## Lysine acetylation in human SGBS cells differentiated with the PPARγ antagonist GW9662 versus solvent

GW9662 is a selective, irreversible antagonist of PPARγ, the master transcription factor of fat cell differentiation. Human SGBS preadipocytes were pretreated with 10 µM GW9662 and then kept with it through a 12-day differentiation, alongside solvent-treated cells. Acetylated lysine sites were enriched with an antibody and each was normalized to its parent protein level.

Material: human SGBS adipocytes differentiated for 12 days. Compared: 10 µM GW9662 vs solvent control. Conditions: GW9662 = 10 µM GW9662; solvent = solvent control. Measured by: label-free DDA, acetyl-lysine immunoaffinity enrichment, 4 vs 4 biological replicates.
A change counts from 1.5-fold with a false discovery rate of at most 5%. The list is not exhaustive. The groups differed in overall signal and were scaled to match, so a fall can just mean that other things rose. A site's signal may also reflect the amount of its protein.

Of 825 acetylation sites tested, 12 were higher and 12 lower in “GW9662” than in “solvent”.

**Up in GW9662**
* Persulfide dioxygenase ETHE1, mitochondrial (ETHE1_K172 K172); 3.9-fold
* Superoxide dismutase (SOD2_K68 K68); 2.9-fold
* Annexin A5 (ANXA5_K76 K76); 2.8-fold
* Stress-70 protein, mitochondrial (HSPA9_K600 K600); 2.3-fold
* 60 kDa heat shock protein, mitochondrial (HSPD1_K389 K389); 2.2-fold
* Annexin A5 (ANXA5_K70 K70); 2.2-fold
* Collagen alpha-3(VI) chain (COL6A3_K2027 K2027); 2.2-fold
* ATP synthase subunit beta, mitochondrial (ATP5F1B_K133 K133); 2.1-fold
* 60 kDa heat shock protein, mitochondrial (HSPD1_K130 K130); 1.9-fold
* Nucleophosmin (NPM1_K27 K27); 1.9-fold
* Protein S100-A10 (S100A10_K54 K54); 1.7-fold
* Nucleophosmin (NPM1_K32 K32); 1.7-fold

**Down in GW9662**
* B-cell CLL/lymphoma 9-like protein (BCL9L_K49 K49); 13-fold
* Cytosolic 10-formyltetrahydrofolate dehydrogenase (ALDH1L1_K229 K229); 5.4-fold
* DNA repair-scaffolding protein (SPIDR_K113 K113); 4.6-fold
* NAD-dependent malic enzyme, mitochondrial (ME2_K26 K26); 4.1-fold
* Exportin-1 (XPO1_K568 K568); 3.8-fold
* Fatty acid-binding protein, adipocyte (FABP4_K113 K113); 3.7-fold
* Fatty acid synthase (FASN_K236 K236); 3.3-fold
* Farnesyl pyrophosphate synthase (FDPS_K123 K123); 2.2-fold
* Fatty acid-binding protein 5 (FABP5_K61 K61); 2-fold
* Fatty acid-binding protein, adipocyte (FABP4_K121 K121); 1.6-fold

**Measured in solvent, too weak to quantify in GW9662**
* 14-3-3 protein beta/alpha (YWHAB_K51 K51); 4/4 replicates
* Filamin-A (FLNA_K2569 K2569); 4/4 replicates

Only a small set of sites differed. Acetylation on lipid-metabolism proteins fell, including FABP4, FABP5, fatty acid synthase and farnesyl pyrophosphate synthase, consistent with reduced PPARγ activity. Sites on mitochondrial chaperones (HSPD1, HSPA9), superoxide dismutase and annexin A5 rose modestly.